## Strep affinity purification of ALR from denatured human HEK293 cell lysates

ALR, encoded by GFER, oxidises the import receptor CHCHD4 in the mitochondrial intermembrane space, and this relay drives oxidative folding of imported proteins. Strep-tagged ALR was expressed in HEK293 Flp-In T-REx cells, and the cells were lysed under denaturing conditions. Strep-Tactin purifications were compared with those from control cells without a tagged protein.

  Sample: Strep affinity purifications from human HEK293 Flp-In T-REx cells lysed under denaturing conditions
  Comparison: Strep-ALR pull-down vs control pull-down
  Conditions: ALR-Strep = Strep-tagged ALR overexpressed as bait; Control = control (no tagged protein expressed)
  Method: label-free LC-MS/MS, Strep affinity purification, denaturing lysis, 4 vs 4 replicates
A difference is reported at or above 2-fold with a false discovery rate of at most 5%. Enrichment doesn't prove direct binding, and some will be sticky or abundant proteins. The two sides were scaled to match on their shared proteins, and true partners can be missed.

Of 128 proteins tested, 19 were enriched.

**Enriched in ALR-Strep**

| gene | accession | fold | q |
| --- | --- | --- | --- |
| GFER | P55789 | 110× | 7e-05 |
| ACTN4 | O43707 | 7.8× | 0.0005 |
| PRDX1 | Q06830 | 7.2× | 4e-05 |
| TOP2A | P11388 | 6.7× | 2e-05 |
| HLA-B/HLA-C | P01889 | 5.3× | 9e-07 |
| HNRNPA3 | P51991 | 4.7× | 9e-06 |
| GLUD1/GLUD2 | P00367 | 2.6× | 0.0009 |
| NSA2 | O95478 | 2.3× | 0.005 |
| ACTN1 | P12814 | 2.2× | 0.02 |
| YWHAE | P62258 | 2.2× | 0.04 |
| VDAC2 | P45880 | 2.1× | 0.003 |

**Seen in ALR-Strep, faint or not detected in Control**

| symbol | accession | replicates detected |
| --- | --- | --- |
| CHCHD4 | Q8N4Q1 | 4/4 |
| CPOX | P36551 | 4/4 |
| UBA52/RPS27A/UBB/… | P62987 | 4/4 |
| MTCH2 | Q9Y6C9 | 4/4 |
| AK2 | P54819 | 4/4 |
| TIMM50 | Q3ZCQ8 | 4/4 |
| DHX15 | O43143 | 4/4 |
| RPS20 | P60866 | 4/4 |

CHCHD4, CPOX, AK2, TIMM50 and MTCH2 are detected only with the bait; CHCHD4 is ALR's partner in the mitochondrial disulfide relay. Several highly enriched proteins are abundant cytosolic or nuclear proteins, including ACTN4, PRDX1, TOP2A and HNRNPA3. These may be background binders and not true partners.